Title: Proteins near TurboID-tagged STAT2 in unstimulated human MRC-5/hTERT lung fibroblasts

STAT2 is the STAT specific to type I and type III interferon signalling. It pairs with STAT1 and, through IRF9, forms the ISGF3 transcription complex. Serum-starved, hTERT-immortalized human lung fibroblasts expressing STAT2 fused to the TurboID biotin ligase were pulsed with biotin for 15 min without interferon. The biotinylated proteins were captured on streptavidin and compared with a TurboID-GFP control.

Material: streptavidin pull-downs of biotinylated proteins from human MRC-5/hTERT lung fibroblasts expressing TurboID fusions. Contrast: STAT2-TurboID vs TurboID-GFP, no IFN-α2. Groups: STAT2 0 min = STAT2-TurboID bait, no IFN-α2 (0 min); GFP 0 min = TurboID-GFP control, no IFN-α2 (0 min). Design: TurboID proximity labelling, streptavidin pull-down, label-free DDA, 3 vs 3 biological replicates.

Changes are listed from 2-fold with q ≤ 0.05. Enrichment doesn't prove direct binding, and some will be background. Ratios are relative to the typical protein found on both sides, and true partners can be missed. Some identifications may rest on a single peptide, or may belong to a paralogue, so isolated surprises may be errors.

Of 1624 proteins compared, 19 were enriched.

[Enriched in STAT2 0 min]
STAT2: 190x, 3/3 agree, q=8e-05; MYCBP2: 77x, 3/3 agree, q=0.03; MSMO1: 26x, 3/3 agree, q=0.02; STAT1: 21x, 3/3 agree, q=0.0001; APC: 16x, 3/3 agree, q=0.03; CIAPIN1: 16x, 2/2 agree, q=0.03; ATP1A1: 8.9x, 3/3 agree, q=0.04; PLEKHG2: 8.5x, 3/3 agree, q=0.03; MRPL16: 5.9x, 3/3 agree, q=0.03; MADD: 4.5x, 3/3 agree, q=0.02; CLINT1: 3.8x, 3/3 agree, q=0.007; CRYAB: 3.5x, 3/3 agree, q=0.04; VDAC1: 3.2x, 3/3 agree, q=0.04; RPL21: 2.7x, 3/3 agree, q=0.01; RPL17: 2.3x, 3/3 agree, q=0.02; RPS16: 2.2x, 3/3 agree, q=0.04; RPL23: 2.1x, 3/3 agree, q=0.04; RPL18A: 2.1x, 3/3 agree, q=0.03; RPL8: 2.1x, 3/3 agree, q=0.04.

STAT1 is strongly enriched even without interferon, which fits the known constitutive association of STAT1 and STAT2. Other enriched proteins include the large E3 ligase MYCBP2, APC and the sterol enzyme MSMO1.